## SPAC12G12.11c, Uncharacterized protein C12G12.11c, Schizosaccharomyces pombe

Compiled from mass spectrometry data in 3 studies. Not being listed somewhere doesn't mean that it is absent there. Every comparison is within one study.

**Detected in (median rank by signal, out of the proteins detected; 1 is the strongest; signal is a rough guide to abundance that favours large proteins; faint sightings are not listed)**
- cultured cells; rank 2000 of 3600 (1 study)

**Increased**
- Schizosaccharomyces pombe whole-cell lysates; phosphate-free medium for 8 h vs before starvation: 1.7×
- Schizosaccharomyces pombe whole-cell lysates; phosphate-free medium for 12 h vs before starvation: 2.2×
- Schizosaccharomyces pombe whole-cell lysates; phosphate-free medium for 24 h vs before starvation: 2.8×
- culture medium of Schizosaccharomyces pombe cells grown in defined synthetic medium for 12 h; phosphate starvation for 12 h vs phosphate-replete medium: 3.9× (n=3)